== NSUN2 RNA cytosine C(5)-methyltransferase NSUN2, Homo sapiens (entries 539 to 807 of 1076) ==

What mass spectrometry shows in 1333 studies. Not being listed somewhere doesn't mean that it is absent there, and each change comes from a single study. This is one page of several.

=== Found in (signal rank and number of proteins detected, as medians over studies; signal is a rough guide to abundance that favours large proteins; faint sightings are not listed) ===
cerebral organoids | #1500 of 5700 (8 studies, middle half 1200 to 2300)
ARPE-19 cells | #1600 of 6600 (2 studies, 890 to 2300)
tumor interstitial fluid | #930 of 2200 (1 study)
fibroblasts | #1500 of 5700 (6 studies, 550 to 2200)
bone marrow leukemic blasts | #920 of 2200 (1 study)
prostate cancer organoids | #1700 of 7100 (1 study)
OE19 cells | #1100 of 3200 (1 study)
keratinocytes | #1300 of 4100 (6 studies, 620 to 1700)
CD8+ CAR-T cells | #1600 of 6400 (1 study)
iPSC-derived cortical neurons | #1500 of 5500 (2 studies, 1400 to 1600)
HD-MB03 cells | #1300 of 4300 (2 studies, 1200 to 1500)
vertebra bone marrow | #1500 of 5400 (1 study)
dental pulp stem cells | #1300 of 4400 (1 study)
SU-DIPGXIII cells | #1000 of 2600 (1 study)
iPSC-derived astrocytes | #1700 of 6900 (3 studies, 1600 to 2900)
aortic smooth muscle cells | #1500 of 5300 (1 study)
N/TERT-1 keratinocytes | #1700 of 6900 (1 study)
astrocytes | #1300 of 4000 (3 studies, 760 to 1400)
aortic endothelial cells | #1600 of 6100 (2 studies, 1400 to 1800)
A549-ACE2 cells (Homo sapiens with Severe acute respiratory syndrome-related coronavirus) | #1600 of 5700 (1 study)
WI-38 cells | #1000 of 2500 (1 study)
cancer-associated fibroblasts | #1700 of 6700 (2 studies, 700 to 2700)
liver endothelial cells | #1900 of 8400 (1 study)
tumor-associated macrophages | #1400 of 4700 (2 studies, 1400 to 1500)
kidney tubulointerstitium | #1700 of 6800 (1 study)
cardiac organoids | #1500 of 5200 (2 studies, 790 to 2200)
AC16 cells | #1700 of 6500 (2 studies, 1400 to 1900)
cardiac endothelial cells | #1900 of 8400 (1 study)
skin organoid epidermis | #1800 of 7100 (1 study)
BT40 cells | #1500 of 4600 (1 study)
CD8+ T cell clones | #1100 of 2800 (1 study)
HMEC-1 cells | #1200 of 3300 (1 study)
endothelial colony forming cells | #1900 of 8300 (1 study)
neural stem cell spheroids | #1100 of 2600 (1 study)
epidermis | #1100 of 2400 (2 studies, 1000 to 1100)
bone marrow stromal stem cells | #1300 of 3700 (1 study)
blood outgrowth endothelial cells | #2000 of 8300 (1 study)
skull | #1400 of 4200 (2 studies, 1100 to 1700)
PEO1 cells | #1700 of 6300 (1 study)
internal thoracic artery endothelial cells | #1200 of 3000 (1 study)
NCI-H1975 cells | #1600 of 5500 (2 studies, 670 to 2600)
maternal-fetal contact region | #770 of 1200 (1 study)
transplanted colon organoids | #1500 of 4700 (1 study)
myospheres | #1100 of 2500 (1 study)
choroid plexus organoids | #1800 of 6300 (1 study)
ovarian carcinoma | #1500 of 4400 (1 study)
skin fibroblasts | #1400 of 3900 (8 studies, middle half 1300 to 1600)
RPE1 cells | #1300 of 3000 (5 studies, 900 to 2100)
nasal epithelium ALI culture | #1500 of 4300 (1 study)
OV231 cells | #1900 of 7200 (1 study)
HFF-1 cells | #1600 of 4700 (4 studies, 1100 to 1900)
valve interstitial cells | #2000 of 7600 (1 study)
iPSC-derived cardiomyocyte differentiation culture | #1500 of 4400 (1 study)
colon | #1500 of 4400 (7 studies, 770 to 2500)
vertebra | #1700 of 5700 (1 study)
iPSC-derived cardioids | #1600 of 4600 (1 study)
adipocytes | #1300 of 3000 (1 study)
nasal epithelium ALI culture (Homo sapiens with Severe acute respiratory syndrome coronavirus 2) | #1500 of 4300 (1 study)
monocyte-derived macrophages | #1800 of 5700 (7 studies, 1400 to 2500)
colon mucosa | #1400 of 3700 (4 studies, 1200 to 1700)
circulating osteoprogenitor cells | #1300 of 2900 (1 study)
granulosa cells | #1500 of 4000 (4 studies, 1300 to 2000)
pancreatic tumor | #2100 of 8200 (2 studies, 2000 to 2200)
skull bone marrow | #1600 of 4300 (1 study)
Tig120 fibroblasts | #1400 of 3500 (1 study)
SK-MEL-2 cells | #1900 of 6600 (1 study)
telencephalic organoids | #1800 of 5900 (1 study)
blastocyst | #1800 of 5800 (1 study)
monocytes (Homo sapiens with Zika virus) | #1300 of 2800 (1 study)
coronary artery endothelial cells | #1500 of 3900 (4 studies, 1100 to 2000)
pelvis | #1800 of 5400 (1 study)
trophectoderm stem cells | #1300 of 3000 (1 study)
iPSC-derived podocytes | #1400 of 3400 (1 study)
myoblasts | #1300 of 2700 (2 studies, 1100 to 1400)
skin | #1400 of 3400 (10 studies, middle half 1200 to 1700)
ES-2 cells | #1700 of 4800 (1 study)
pelvis bone marrow | #1800 of 5500 (1 study)
brainstem organoids | #1300 of 3000 (1 study)
HCT-15 cells | #1900 of 5900 (2 studies, 940 to 2800)
induced hepatocytes | #1900 of 5900 (1 study)
hippocampus | #1800 of 5300 (1 study)
pancreatic duct-like organoids | #1800 of 5200 (2 studies, 960 to 2600)
cortical organoids | #1700 of 4900 (4 studies, 1200 to 2200)
brain | #1900 of 5700 (2 studies, 1200 to 2600)
myoblasts (Homo sapiens with Zika virus) | #1400 of 3300 (1 study)
low-density neutrophils | #1400 of 3200 (1 study)
stem cell-derived islets | #1700 of 4700 (1 study)
foreskin fibroblasts | #1400 of 3000 (3 studies, 1300 to 2000)
dentate gyrus | #1800 of 4900 (1 study)
dermal fibroblasts | #1800 of 5300 (10 studies, middle half 1500 to 2100)
tonsil | #1500 of 3600 (2 studies, 1400 to 1700)
pluripotent stem cell-derived neurons | #1600 of 4100 (1 study)
HFF-1 cells (Homo sapiens with Monkeypox virus) | #1400 of 3000 (1 study)
bone marrow mesenchymal progenitor cells | #1500 of 3500 (1 study)
synovial fibroblasts | #2000 of 6000 (1 study)
proximal tubular epithelial cells | #2100 of 6400 (1 study)
iPSC-derived macrophages | #1700 of 4500 (4 studies, 1000 to 2500)
RH36 cells | #1700 of 4300 (1 study)
bone marrow mesenchymal stromal cells | #1800 of 4800 (2 studies)
diffuse intrinsic pontine glioma cells | #1300 of 2600 (1 study)
monocytes | #1400 of 2900 (4 studies, 1200 to 2000)
intestinal epithelial cell monolayers | #2000 of 5500 (1 study)
KGN cells | #1700 of 4100 (3 studies, 1500 to 2100)
HSMM-C3 cells | #1700 of 4100 (1 study)
intrahepatic cholangiocarcinoma cell lines | #1400 of 2700 (1 study)
BJ fibroblasts | #1300 of 2500 (1 study)
MKN45 cells | #1300 of 2400 (1 study)
cortical plate | #1400 of 2600 (1 study)
A431 cells | #2100 of 6200 (4 studies, 740 to 2700)
rectal cancer | #1700 of 4000 (1 study)
kidney cortex | #2100 of 6200 (1 study)
heart left ventricle | #2200 of 6800 (2 studies, 2100 to 2400)
intestine | #1400 of 2600 (1 study)
exocrine pancreas | #2100 of 5800 (2 studies, 2000 to 2200)
macrophages | #1700 of 3600 (2 studies)
liver spheroids | #2200 of 5900 (1 study)
CuFi-5 cells | #1700 of 3700 (1 study)
LN-18 cells | #1300 of 2300 (1 study)
adipose tissue mast cells | #1500 of 3000 (1 study)
coronary artery smooth muscle cells | #1700 of 3600 (2 studies, 1600 to 1700)
pancreatic tumor epithelium | #1600 of 3200 (1 study)
HepaRG cells | #1400 of 2400 (1 study)
SK-MEL-147 cells | #2500 of 8000 (1 study)
honeycomb cyst airway | #1700 of 3500 (1 study)
microglia | #2400 of 7200 (1 study)
urinary bladder | #1600 of 3100 (2 studies, 720 to 2500)
skin mast cells | #1600 of 2900 (1 study)
hepatocyte spheroids | #1700 of 3400 (2 studies, 1300 to 2000)
patient-derived glioblastoma cells | #1900 of 4100 (1 study)
brain organoids (Homo sapiens with Oropouche virus) | #2100 of 5200 (1 study)
HCA2 fibroblasts | #1300 of 2000 (1 study)
myotubes | #1500 of 2500 (3 studies, 1200 to 2700)
hTERT-BJ-5ta fibroblasts | #1400 of 2300 (1 study)
pancreatic islets | #2000 of 4700 (3 studies, 1200 to 2400)
cartilage chondrocytes | #1600 of 3100 (1 study)
pancreas | #2200 of 5400 (4 studies, 1300 to 2600)
LGG275 astrocytoma cells | #2100 of 5300 (1 study)
olfactory neuroepithelial cells | #1600 of 2900 (1 study)
ventricular zone | #1500 of 2600 (1 study)
primary hepatocytes | #2200 of 5400 (2 studies, 2000 to 2400)
cardiac microtissue | #1700 of 3300 (1 study)
1411H cells | #1400 of 2100 (1 study)
stratum corneum | #1800 of 3500 (1 study)
prefrontal cortex | #2800 of 8500 (1 study)
nasal mucosa | #1900 of 4000 (1 study)
MUTZ-3 cells | #2000 of 4200 (1 study)
neuroepithelial stem cells | #1800 of 3200 (1 study)
colon goblet cells | #2600 of 6800 (1 study)
sputum | #1600 of 2600 (1 study)
ascending colon | #1500 of 2300 (1 study)
iPSC-derived dopaminergic neurons | #2900 of 8800 (1 study)
bronchoalveolar lavage fluid | #2100 of 4600 (1 study)
liver | #2200 of 4800 (15 studies, middle half 1700 to 2900)
small airway | #1600 of 2600 (1 study)
adrenal medulla | #1600 of 2400 (1 study)
stem cell-derived cardiomyocyte aggregates | #2000 of 4000 (1 study)
intracellular in epithelial cells (Pseudomonas aeruginosa with Homo sapiens) | #2100 of 4200 (1 study)
soleus muscle | #2200 of 4700 (2 studies, 1700 to 2700)
breast | #2600 of 6600 (2 studies, 880 to 4400)
cardiac fibroblasts | #1900 of 3200 (2 studies, 1700 to 2000)
pancreatic β-like cell spheroids | #1600 of 2400 (1 study)
IMR-90 cells | #2900 of 7500 (1 study)
craniopharyngioma | #2400 of 5300 (1 study)
esophageal epithelium | #1700 of 2500 (1 study)
alveolar type 2 epithelial cells | #1700 of 2600 (1 study)
SGBS preadipocytes | #1700 of 2600 (1 study)
3D bone model | #1900 of 3300 (1 study)
myocardium | #2600 of 6000 (1 study)
gingival fibroblasts (Homo sapiens with Human alphaherpesvirus 1) | #2400 of 5200 (1 study)
hepatocytes | #2200 of 4300 (6 studies, 1600 to 2800)
left ventricle | #2600 of 5600 (4 studies, 2100 to 3500)
kidney organoids | #2100 of 3800 (2 studies, 1700 to 2600)
differentiated neurons | #2000 of 3200 (1 study)
temporal artery | #2200 of 4200 (1 study)
glioblastoma tumor | #1900 of 3100 (1 study)
adrenal gland | #2900 of 6900 (2 studies, 2600 to 3200)
paraganglioma | #2100 of 3500 (1 study)
teratoma | #2100 of 3400 (1 study)
endometrium | #2200 of 4000 (1 study)
thyroid gland | #2300 of 4100 (2 studies, 2200 to 2400)
jejunal enteroids | #2900 of 6700 (1 study)
muscle-tendon tissue | #2000 of 3000 (1 study)
hepatic progenitor cells | #2100 of 3400 (1 study)
iPSC-derived midbrain dopaminergic neurons | #3000 of 6800 (2 studies)
ileum | #2200 of 3500 (1 study)
kidney | #2500 of 4500 (3 studies, 2400 to 3100)
cytotrophoblast progenitor cells | #2000 of 2900 (1 study)
hepatocyte-like cells | #2100 of 3300 (1 study)
intestinal organoid monolayers (Homo sapiens with microbial community) | #3000 of 6300 (1 study)
skeletal muscle myotubes | #2200 of 3400 (2 studies, 2100 to 2300)
CHME3 cells | #2300 of 3800 (1 study)
prostate tumor orthograft (Homo sapiens with Mus musculus) | #2100 of 3000 (1 study)
right atrium | #2700 of 5200 (2 studies, 2400 to 3100)
cerebellum | #2300 of 3800 (2 studies, 2200 to 2500)
neutrophils | #2400 of 3900 (2 studies, 1800 to 2900)
HFF cells infected with parasites (Toxoplasma gondii with Homo sapiens) | #2500 of 4000 (1 study)
BLM cells | #3500 of 7700 (1 study)
cultured adipocytes | #3100 of 6000 (1 study)
left atrium | #2900 of 5300 (1 study)
blood neutrophils | #2500 of 4000 (5 studies, 1900 to 2700)
blood | #2400 of 3400 (1 study)
skeletal muscle | #2800 of 4700 (3 studies, 2300 to 3100)
pheochromocytoma cells | #2500 of 3600 (1 study)
thoracic aorta | #3500 of 6800 (1 study)
substantia nigra | #3100 of 5200 (1 study)
jejunal mucosa | #3500 of 6400 (1 study)
white matter | #3800 of 6900 (1 study)
jejunal enterocytes | #3600 of 6200 (1 study)
high-grade glioma | #3200 of 4600 (1 study)
2-cell embryo | #3700 of 6100 (1 study)
cerebral cortex | #4000 of 6100 (2 studies, 3800 to 4200)
germinal vesicle oocytes | #4000 of 6000 (1 study)
hippocampal graft (Homo sapiens with Mus musculus) | #5000 of 7600 (1 study)

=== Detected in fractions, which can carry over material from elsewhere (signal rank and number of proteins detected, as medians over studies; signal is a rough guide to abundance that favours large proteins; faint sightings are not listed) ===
K562 cells, NP-40-soluble fraction | #170 of 5400 (1 study)
fibroblasts, cytosol (Homo sapiens with Murine respirovirus) | #250 of 5900 (1 study)
HEK293 cells, soluble fraction | #220 of 4300 (1 study)
HEK293 cells, cytosol | #210 of 3500 (1 study)
fibroblasts, cytosol | #280 of 6100 (1 study)
Huh7 cells, cytoplasm | #340 of 5700 (1 study)
metastatic melanoma tissue, extracellular vesicles | #350 of 6000 (1 study)
fibroblasts, nucleus | #380 of 6600 (1 study)
AMO-1 cells, cell surface | #260 of 2600 (3 studies, 240 to 320)
fibroblasts, nucleus (Homo sapiens with Murine respirovirus) | #430 of 6600 (1 study)
HEK293 cells, polysome fractions 9-10 | #300 of 2900 (1 study)
ARH-77 cells, cell surface | #290 of 2500 (1 study)
LAPC-4 cells, extracellular vesicles | #450 of 5600 (1 study)
MDA-MB-231 cells, sheddome supernatant | #270 of 2100 (1 study)
HEK293F cells, sucrose cushion pellet | #280 of 2000 (1 study)
RT4 cells, amyloid fraction | #230 of 1300 (1 study)
U2OS cells, nucleus | #380 of 3100 (1 study)
HT-1197 cells, amyloid fraction | #260 of 1500 (1 study)
T128 cells, cell surface | #360 of 2800 (1 study)
SU-DHL-5 cells, chromatin | #420 of 3400 (1 study)
naive pluripotent stem cells, chromatin | #540 of 5600 (1 study)
HEK293 cells, polysome fractions 11-20 | #340 of 2300 (1 study)
HL-60 cells, nucleus | #270 of 1300 (1 study)
KOPN-8 cells, cell surface | #360 of 2100 (1 study)
BV-173 cells, cell surface | #400 of 2500 (1 study)
iPSC-derived cortical neurons, insoluble fraction | #460 of 3200 (1 study)
pancreatic cancer cell lines, cell surface | #500 of 3600 (1 study)
BEL-1 cells, cell surface | #410 of 2300 (1 study)
pancreatic cancer cell lines, culture medium | #560 of 4100 (1 study)
HEK293T cells, FUS droplets | #430 of 2400 (1 study)
MM.1S cells, cell surface | #480 of 2900 (1 study)
NCI-H358 cells in decellularized lung scaffold, extracellular matrix extract (Homo sapiens with Rattus norvegicus) | #490 of 3000 (1 study)
EBV B lymphoblastoid cells, cell surface | #480 of 2700 (1 study)
HEK293T cells, microsomes | #750 of 6400 (1 study)
MIA PaCa-2 cells, soluble fraction | #420 of 2000 (1 study)
SH-SY5Y cells, mitochondria | #520 of 3000 (1 study)
HEK293F cells, cytoplasm | #750 of 5700 (1 study)
KU812 cells, RNA-binding proteome | #370 of 1400 (1 study)
colorectal cancer cell lines, culture medium | #640 of 4100 (1 study)
HCT116 cells, cytoplasm | #550 of 3000 (2 studies, 500 to 600)
C-33 A cells, cytoplasm | #480 of 2300 (1 study)
primary NK cells, extracellular vesicles | #420 of 1700 (1 study)
HEK293 cells, mitochondria | #710 of 4800 (4 studies, 530 to 2000)
MCF7 cells, extracellular vesicles | #530 of 2600 (1 study)
Jurkat cells, extracellular vesicles | #660 of 4100 (2 studies, 330 to 1000)
HEK293F cells, cytosol | #560 of 2900 (1 study)
PC-3 cells, extracellular vesicles | #640 of 3600 (1 study)
keratinocytes, integrin adhesion complexes | #420 of 1500 (1 study)
HEK293T cells, gel filtration complex fractions | #440 of 1500 (1 study)
L363 cells, cell surface | #610 of 3000 (1 study)
HEK293F cells, nucleus | #830 of 5100 (1 study)
SEM cells, cell surface | #570 of 2400 (1 study)
pancreatic cancer cell lines, nucleus | #620 of 2800 (1 study)
K562 cells, lysosomal insoluble fraction | #710 of 3600 (1 study)
REH cells, cell surface | #580 of 2300 (1 study)
RS4;11 cells, cell surface | #620 of 2600 (1 study)